Title: Plasmodium falciparum PF3D7_0828000 – RHOMBOID-like protein

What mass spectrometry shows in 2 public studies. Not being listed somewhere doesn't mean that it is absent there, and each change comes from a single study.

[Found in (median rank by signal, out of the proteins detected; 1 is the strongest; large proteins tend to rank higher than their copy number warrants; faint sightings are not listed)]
• cultured cells: #2800 of 4200 (1 study)

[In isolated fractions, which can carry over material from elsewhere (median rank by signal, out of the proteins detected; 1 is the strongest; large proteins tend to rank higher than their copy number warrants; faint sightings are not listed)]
• gametocytes, 35-45% sucrose fraction: #380 of 1700 (1 study)
• gametocytes, 45-60% sucrose fraction: #490 of 1700 (1 study)

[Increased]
• GID1 knockout vs wild type [Plasmodium falciparum parasites in cultured human red blood cells, whole cell lysate]: 1.6-fold (n=5)
• GID2 knockout vs wild type [Plasmodium falciparum parasites in cultured human red blood cells, whole cell lysate]: 2-fold (n=5)
• DPL deletion vs wild type, day 6 [Plasmodium falciparum IGP2 gametocytes in cultured human red blood cells]: 1.6-fold (n=4)